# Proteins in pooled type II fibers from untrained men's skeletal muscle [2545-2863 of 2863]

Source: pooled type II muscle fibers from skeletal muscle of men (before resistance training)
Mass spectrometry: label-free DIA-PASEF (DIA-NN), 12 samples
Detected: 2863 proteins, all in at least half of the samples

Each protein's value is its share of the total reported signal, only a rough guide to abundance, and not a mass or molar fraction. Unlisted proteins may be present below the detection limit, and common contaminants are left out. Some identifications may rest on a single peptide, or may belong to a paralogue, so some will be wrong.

2545. THTPA; 10 ppm, detected in 9 of 12
2546. VTA1; 10 ppm
2547. RPL3; 10 ppm, detected in 7 of 12
2548. CD93; 10 ppm, detected in 10 of 12
2549. TUBB2A; 10 ppm
2550. SAA4; 10 ppm, detected in 7 of 12
2551. EFHD1; 10 ppm, detected in 8 of 12
2552. MRPL49; 10 ppm, detected in 11 of 12
2553. GUK1; 10 ppm, detected in 8 of 12
2554. NFIX; 10 ppm, detected in 11 of 12
2555. FAM120A; 10 ppm
2556. MFN1; 10 ppm
2557. VWA1; 10 ppm
2558. G6PD; 10 ppm, detected in 10 of 12
2559. LTBP4; 10 ppm, detected in 11 of 12
2560. ARL8A; 10 ppm
2561. CTNNA1; 9.9 ppm, detected in 11 of 12
2562. MT-ND5; 9.9 ppm, detected in 11 of 12
2563. CCDC28B; 9.9 ppm, detected in 11 of 12
2564. IGKV2-28; 9.9 ppm, detected in 7 of 12
2565. HS1BP3; 9.8 ppm, detected in 9 of 12
2566. UBE3C; 9.8 ppm, detected in 8 of 12
2567. PDK1; 9.8 ppm, detected in 10 of 12
2568. PPP4R1; 9.8 ppm
2569. CTSL; 9.8 ppm, detected in 10 of 12
2570. ORAI1; 9.7 ppm, detected in 9 of 12
2571. DYNLT3; 9.7 ppm
2572. DHPS; 9.7 ppm
2573. RFTN1; 9.7 ppm
2574. MRPL50; 9.7 ppm
2575. P4HA1; 9.7 ppm, detected in 10 of 12
2576. DRG1; 9.7 ppm
2577. RPS24; 9.6 ppm
2578. USP13; 9.6 ppm, detected in 9 of 12
2579. TATDN3; 9.6 ppm, detected in 10 of 12
2580. NUP133; 9.6 ppm, detected in 10 of 12
2581. ILKAP; 9.5 ppm, detected in 11 of 12
2582. GDE1; 9.5 ppm, detected in 11 of 12
2583. SCRIB; 9.5 ppm, detected in 11 of 12
2584. HOPX; 9.5 ppm, detected in 7 of 12
2585. RCC1L; 9.5 ppm, detected in 10 of 12
2586. WDR44; 9.4 ppm
2587. COBL; 9.4 ppm, detected in 10 of 12
2588. IRGQ; 9.4 ppm, detected in 11 of 12
2589. HPR; 9.4 ppm
2590. NUBPL; 9.4 ppm
2591. POTEKP; 9.3 ppm, detected in 8 of 12
2592. UBR1; 9.2 ppm, detected in 7 of 12
2593. RPA2; 9.2 ppm, detected in 10 of 12
2594. MARCKS; 9.2 ppm, detected in 10 of 12
2595. RAP1B; 9.2 ppm, detected in 10 of 12
2596. NOL6; 9.2 ppm, detected in 7 of 12
2597. HBZ; 9.1 ppm, detected in 6 of 12
2598. DDAH2; 9 ppm, detected in 9 of 12
2599. MICOS13; 9 ppm
2600. ATP6V1H; 9 ppm, detected in 8 of 12
2601. SRPRA; 9 ppm
2602. MYO18B; 9 ppm, detected in 9 of 12
2603. LTN1; 8.9 ppm, detected in 9 of 12
2604. PXN; 8.9 ppm, detected in 11 of 12
2605. NDRG3; 8.9 ppm, detected in 8 of 12
2606. FUCA1; 8.9 ppm, detected in 6 of 12
2607. NUP54; 8.9 ppm, detected in 11 of 12
2608. OSTC; 8.9 ppm, detected in 10 of 12
2609. APOL2; 8.9 ppm, detected in 11 of 12
2610. AK6; 8.8 ppm, detected in 11 of 12
2611. LNPEP; 8.8 ppm, detected in 11 of 12
2612. DHX15; 8.8 ppm, detected in 10 of 12
2613. LARS2; 8.8 ppm, detected in 11 of 12
2614. CLPX; 8.8 ppm, detected in 7 of 12
2615. STAU2; 8.8 ppm, detected in 10 of 12
2616. IGHV3-30; 8.7 ppm, detected in 7 of 12
2617. WASHC2C; 8.6 ppm, detected in 11 of 12
2618. EPS15L1; 8.6 ppm
2619. GNA13; 8.6 ppm, detected in 6 of 12
2620. ECM1; 8.6 ppm, detected in 7 of 12
2621. HOMER3; 8.5 ppm, detected in 8 of 12
2622. IMPACT; 8.5 ppm, detected in 8 of 12
2623. VPS28; 8.5 ppm, detected in 7 of 12
2624. WDR26; 8.4 ppm, detected in 11 of 12
2625. LMNB1; 8.4 ppm, detected in 9 of 12
2626. KHDRBS1; 8.4 ppm, detected in 8 of 12
2627. GGA1; 8.4 ppm
2628. AGT; 8.3 ppm, detected in 11 of 12
2629. GLRX2; 8.3 ppm, detected in 10 of 12
2630. GGT5; 8.3 ppm, detected in 6 of 12
2631. ALG5; 8.3 ppm, detected in 11 of 12
2632. COL6A6; 8.3 ppm, detected in 8 of 12
2633. ATP6V1D; 8.2 ppm, detected in 11 of 12
2634. ETF1; 8.2 ppm, detected in 10 of 12
2635. MTRF1L; 8.2 ppm, detected in 9 of 12
2636. TPD52L1; 8.2 ppm
2637. IQSEC1; 8.2 ppm, detected in 8 of 12
2638. OTUD4; 8.1 ppm
2639. SRP14; 8.1 ppm, detected in 11 of 12
2640. ARPC1B; 8.1 ppm, detected in 10 of 12
2641. UBL4A; 8 ppm, detected in 9 of 12
2642. THNSL2; 8 ppm, detected in 7 of 12
2643. NHERF2; 8 ppm, detected in 8 of 12
2644. POLR2I; 8 ppm, detected in 9 of 12
2645. ATP5IF1; 7.9 ppm, detected in 11 of 12
2646. PSMB8; 7.9 ppm, detected in 10 of 12
2647. PPM1F; 7.9 ppm, detected in 7 of 12
2648. L3HYPDH; 7.9 ppm, detected in 8 of 12
2649. EMC10; 7.9 ppm
2650. DST; 7.9 ppm, detected in 6 of 12
2651. MRPL15; 7.8 ppm, detected in 9 of 12
2652. LSM14A; 7.8 ppm, detected in 8 of 12
2653. CDC123; 7.8 ppm, detected in 11 of 12
2654. DNAJB1; 7.8 ppm, detected in 6 of 12
2655. CCDC43; 7.7 ppm, detected in 7 of 12
2656. CASTOR2; 7.7 ppm, detected in 6 of 12
2657. UFL1; 7.7 ppm, detected in 10 of 12
2658. CCDC134; 7.7 ppm, detected in 10 of 12
2659. CD81; 7.7 ppm, detected in 11 of 12
2660. TRPT1; 7.7 ppm, detected in 11 of 12
2661. RASA4; 7.7 ppm, detected in 10 of 12
2662. SRP68; 7.6 ppm, detected in 8 of 12
2663. PM20D2; 7.6 ppm, detected in 6 of 12
2664. IFITM3; 7.6 ppm, detected in 11 of 12
2665. CSK; 7.6 ppm, detected in 7 of 12
2666. SZRD1; 7.6 ppm, detected in 9 of 12
2667. LYRM4; 7.6 ppm, detected in 9 of 12
2668. RPL35; 7.5 ppm, detected in 10 of 12
2669. ATP6V1F; 7.5 ppm, detected in 8 of 12
2670. COA4; 7.5 ppm, detected in 9 of 12
2671. PML; 7.5 ppm, detected in 8 of 12
2672. ANP32A; 7.4 ppm, detected in 10 of 12
2673. COG2; 7.4 ppm, detected in 10 of 12
2674. SQOR; 7.4 ppm, detected in 8 of 12
2675. OXR1; 7.4 ppm, detected in 8 of 12
2676. ODR4; 7.4 ppm, detected in 11 of 12
2677. HYCC1; 7.4 ppm, detected in 11 of 12
2678. UBXN6; 7.4 ppm, detected in 8 of 12
2679. SCAPER; 7.3 ppm, detected in 6 of 12
2680. PPP6R1; 7.3 ppm, detected in 9 of 12
2681. CPSF7; 7.2 ppm
2682. METAP1D; 7.2 ppm, detected in 6 of 12
2683. MOCS3; 7.1 ppm, detected in 10 of 12
2684. THBS4; 7 ppm, detected in 7 of 12
2685. ACTR10; 7 ppm, detected in 7 of 12
2686. COX7A2L; 7 ppm, detected in 9 of 12
2687. SCLY; 7 ppm, detected in 11 of 12
2688. TMEM65; 7 ppm, detected in 6 of 12
2689. CRYZL1; 7 ppm, detected in 6 of 12
2690. MRC2; 7 ppm, detected in 9 of 12
2691. PTER; 6.9 ppm, detected in 8 of 12
2692. CILP; 6.9 ppm, detected in 6 of 12
2693. RPL19; 6.9 ppm, detected in 10 of 12
2694. CPOX; 6.9 ppm, detected in 8 of 12
2695. CDK16; 6.9 ppm, detected in 7 of 12
2696. DUSP23; 6.8 ppm, detected in 6 of 12
2697. AFG1L; 6.8 ppm, detected in 6 of 12
2698. PNN; 6.8 ppm, detected in 9 of 12
2699. RPL32; 6.8 ppm, detected in 7 of 12
2700. CHMP4B; 6.8 ppm, detected in 10 of 12
2701. OSBPL9; 6.8 ppm, detected in 11 of 12
2702. API5; 6.8 ppm
2703. SNCA; 6.8 ppm
2704. NUBP1; 6.8 ppm
2705. RUVBL2; 6.7 ppm
2706. CHMP3; 6.7 ppm, detected in 7 of 12
2707. GHITM; 6.7 ppm, detected in 8 of 12
2708. FDX2; 6.7 ppm, detected in 9 of 12
2709. TIMM17A; 6.6 ppm, detected in 9 of 12
2710. EGLN1; 6.6 ppm, detected in 7 of 12
2711. CAMKV; 6.6 ppm
2712. EIPR1; 6.5 ppm, detected in 9 of 12
2713. AGPAT3; 6.5 ppm, detected in 9 of 12
2714. PHYH; 6.5 ppm, detected in 8 of 12
2715. UAP1L1; 6.5 ppm, detected in 8 of 12
2716. APOC3; 6.5 ppm, detected in 11 of 12
2717. NUP155; 6.4 ppm, detected in 8 of 12
2718. FCGRT; 6.4 ppm, detected in 9 of 12
2719. AKAP7; 6.4 ppm, detected in 10 of 12
2720. MCAM; 6.4 ppm, detected in 7 of 12
2721. NMNAT1; 6.3 ppm, detected in 6 of 12
2722. TIMM17B; 6.3 ppm, detected in 6 of 12
2723. ARHGAP10; 6.2 ppm, detected in 8 of 12
2724. MRPS10; 6.2 ppm, detected in 9 of 12
2725. OXCT1; 6.2 ppm, detected in 6 of 12
2726. PRPF8; 6.1 ppm, detected in 8 of 12
2727. SNX21; 6.1 ppm, detected in 8 of 12
2728. CTSC; 6.1 ppm, detected in 9 of 12
2729. ARMC6; 6 ppm, detected in 7 of 12
2730. POLR2H; 6 ppm, detected in 9 of 12
2731. COMMD9; 6 ppm, detected in 8 of 12
2732. DNAJB6; 6 ppm, detected in 8 of 12
2733. STX7; 6 ppm
2734. MEAK7; 6 ppm, detected in 7 of 12
2735. AGFG1; 6 ppm, detected in 9 of 12
2736. SMARCC2; 5.9 ppm, detected in 10 of 12
2737. UBFD1; 5.9 ppm, detected in 11 of 12
2738. NUDCD3; 5.9 ppm, detected in 7 of 12
2739. NT5C2; 5.9 ppm
2740. EXOSC6; 5.9 ppm, detected in 11 of 12
2741. RAE1; 5.9 ppm, detected in 7 of 12
2742. NMT1; 5.8 ppm, detected in 9 of 12
2743. MLF2; 5.8 ppm, detected in 8 of 12
2744. PPP6R2; 5.8 ppm, detected in 11 of 12
2745. ADIRF; 5.8 ppm, detected in 10 of 12
2746. TNKS1BP1; 5.7 ppm, detected in 7 of 12
2747. ERGIC1; 5.7 ppm, detected in 8 of 12
2748. GSTT2; 5.7 ppm, detected in 10 of 12
2749. CHCHD6; 5.7 ppm, detected in 6 of 12
2750. ACOT1; 5.7 ppm, detected in 11 of 12
2751. RILP; 5.6 ppm, detected in 9 of 12
2752. MIA3; 5.6 ppm, detected in 6 of 12
2753. YAP1; 5.6 ppm, detected in 7 of 12
2754. MT-ND4; 5.6 ppm, detected in 10 of 12
2755. BCAP29; 5.6 ppm, detected in 9 of 12
2756. RCN3; 5.6 ppm, detected in 8 of 12
2757. COX6A1; 5.5 ppm, detected in 6 of 12
2758. MRPS14; 5.5 ppm, detected in 7 of 12
2759. ABCC9; 5.5 ppm, detected in 9 of 12
2760. MICU2; 5.5 ppm, detected in 8 of 12
2761. STK24; 5.5 ppm, detected in 8 of 12
2762. HTD2; 5.4 ppm, detected in 8 of 12
2763. PDLIM2; 5.3 ppm, detected in 10 of 12
2764. C12orf57; 5.2 ppm, detected in 11 of 12
2765. MESD; 5.2 ppm, detected in 9 of 12
2766. HBS1L; 5.2 ppm, detected in 10 of 12
2767. HBQ1; 5.1 ppm, detected in 7 of 12
2768. NASP; 5 ppm, detected in 11 of 12
2769. PTGR3; 5 ppm, detected in 9 of 12
2770. MRPL47; 5 ppm, detected in 7 of 12
2771. VPS13A; 5 ppm, detected in 7 of 12
2772. UBA2; 5 ppm, detected in 8 of 12
2773. SNX1; 5 ppm, detected in 9 of 12
2774. MTDH; 5 ppm, detected in 8 of 12
2775. NCEH1; 5 ppm, detected in 7 of 12
2776. SIPA1; 4.9 ppm, detected in 7 of 12
2777. PRRC2A; 4.9 ppm, detected in 7 of 12
2778. SPART; 4.9 ppm, detected in 9 of 12
2779. MMAA; 4.7 ppm, detected in 10 of 12
2780. PPCDC; 4.7 ppm, detected in 11 of 12
2781. B3GLCT; 4.7 ppm, detected in 7 of 12
2782. NTPCR; 4.7 ppm, detected in 7 of 12
2783. TXNDC9; 4.7 ppm, detected in 11 of 12
2784. SPCS1; 4.6 ppm, detected in 8 of 12
2785. SIL1; 4.6 ppm, detected in 9 of 12
2786. NUCB2; 4.6 ppm, detected in 7 of 12
2787. ATP6V0D1; 4.6 ppm, detected in 9 of 12
2788. LMAN2L; 4.6 ppm, detected in 8 of 12
2789. PALM2AKAP2; 4.5 ppm, detected in 9 of 12
2790. FBXO40; 4.4 ppm, detected in 8 of 12
2791. POSTN; 4.4 ppm, detected in 8 of 12
2792. EPS15; 4.4 ppm, detected in 6 of 12
2793. CTNND1; 4.3 ppm, detected in 7 of 12
2794. ACOT8; 4.3 ppm, detected in 6 of 12
2795. KCMF1; 4.3 ppm, detected in 8 of 12
2796. PLBD2; 4.3 ppm, detected in 6 of 12
2797. COPS7B; 4.2 ppm, detected in 10 of 12
2798. RBFOX1; 4.2 ppm, detected in 7 of 12
2799. PNPLA6; 4.1 ppm, detected in 8 of 12
2800. SF3A3; 4.1 ppm, detected in 6 of 12
2801. OSTF1; 4.1 ppm, detected in 10 of 12
2802. SMIM20; 4 ppm, detected in 7 of 12
2803. TIMMDC1; 4 ppm, detected in 7 of 12
2804. PRKAG3; 4 ppm, detected in 6 of 12
2805. RAB5C; 4 ppm, detected in 7 of 12
2806. HLA-DPA1; 4 ppm, detected in 7 of 12
2807. CKAP5; 4 ppm, detected in 11 of 12
2808. PXDN; 3.9 ppm, detected in 8 of 12
2809. MRPL30; 3.9 ppm, detected in 7 of 12
2810. UBQLN4; 3.9 ppm, detected in 9 of 12
2811. MTFR1L; 3.9 ppm, detected in 7 of 12
2812. ARPP19; 3.8 ppm, detected in 6 of 12
2813. MVP; 3.8 ppm, detected in 7 of 12
2814. ARFIP1; 3.8 ppm, detected in 7 of 12
2815. STAMBP; 3.7 ppm, detected in 8 of 12
2816. PPP6C; 3.6 ppm, detected in 8 of 12
2817. UCHL5; 3.6 ppm, detected in 10 of 12
2818. IPO4; 3.6 ppm, detected in 8 of 12
2819. STARD10; 3.5 ppm, detected in 6 of 12
2820. PECAM1; 3.5 ppm, detected in 7 of 12
2821. ASB5; 3.5 ppm, detected in 9 of 12
2822. DPP7; 3.4 ppm, detected in 6 of 12
2823. LUC7L2; 3.4 ppm, detected in 8 of 12
2824. YBX1; 3.3 ppm, detected in 9 of 12
2825. GAPVD1; 3.2 ppm, detected in 6 of 12
2826. RMND5A; 3.2 ppm, detected in 7 of 12
2827. DNASE1L1; 3.2 ppm, detected in 8 of 12
2828. EFEMP1; 3.2 ppm, detected in 7 of 12
2829. UBE2V1; 3.1 ppm, detected in 9 of 12
2830. USE1; 3.1 ppm, detected in 7 of 12
2831. TMEM186; 3 ppm, detected in 6 of 12
2832. TMED2; 2.8 ppm, detected in 7 of 12
2833. ARHGEF6; 2.8 ppm, detected in 6 of 12
2834. LCP1; 2.6 ppm, detected in 6 of 12
2835. PTMA; 2.6 ppm, detected in 8 of 12
2836. MRPS5; 2.6 ppm, detected in 6 of 12
2837. PVR; 2.5 ppm, detected in 7 of 12
2838. ACLY; 2.5 ppm, detected in 6 of 12
2839. ARMH3; 2.5 ppm, detected in 7 of 12
2840. RAP2C; 2.5 ppm, detected in 6 of 12
2841. ACTG1; 2.5 ppm, detected in 8 of 12
2842. AGBL1; 2.5 ppm, detected in 6 of 12
2843. RBBP9; 2.4 ppm, detected in 7 of 12
2844. GLIPR2; 2.4 ppm, detected in 8 of 12
2845. WDR82; 2.4 ppm, detected in 8 of 12
2846. ARHGEF10L; 2.4 ppm, detected in 6 of 12
2847. FAM114A1; 2.4 ppm, detected in 9 of 12
2848. TOMM34; 2.4 ppm, detected in 7 of 12
2849. PLCB1; 2.3 ppm, detected in 6 of 12
2850. TBCEL; 2.3 ppm, detected in 6 of 12
2851. MTFMT; 2.3 ppm, detected in 6 of 12
2852. OSGEP; 2.2 ppm, detected in 6 of 12
2853. TIMM23; 2.1 ppm, detected in 6 of 12
2854. IGHV4-61; 2 ppm, detected in 9 of 12
2855. RPL37A; 1.9 ppm, detected in 7 of 12
2856. MYO1B; 1.9 ppm, detected in 6 of 12
2857. RPS6KB2; 1.9 ppm, detected in 6 of 12
2858. UBLCP1; 1.8 ppm, detected in 6 of 12
2859. LGMN; 1.8 ppm, detected in 6 of 12
2860. SKIC2; 1.5 ppm, detected in 6 of 12
2861. SUGCT; 1.3 ppm, detected in 7 of 12
2862. BCL2; 0.88 ppm, detected in 6 of 12
2863. H1-10; 0.58 ppm, detected in 7 of 12